LPC 14:1

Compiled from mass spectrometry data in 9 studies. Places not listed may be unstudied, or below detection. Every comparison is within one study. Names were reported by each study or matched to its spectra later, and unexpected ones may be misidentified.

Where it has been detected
* cerebrum (Mus musculus)  2 studies
* cultured cells (Trypanosoma brucei brucei)  2 studies
* head (Drosophila melanogaster)  1 study
* MCF-7 cells (Homo sapiens)  1 study
* liver (Mus musculus)  1 study
* lung (Mus musculus)  1 study

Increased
* lauric acid-rich diet vs normal chow, both with vehicle [plasma of female mice with experimental autoimmune encephalomyelitis]: 10-fold (n=9)

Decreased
* MMV688279 (0.5 µM, 5 h) vs DMSO [cultured bloodstream-form Trypanosoma brucei brucei strain 427 cells]: 1.9-fold (n=4)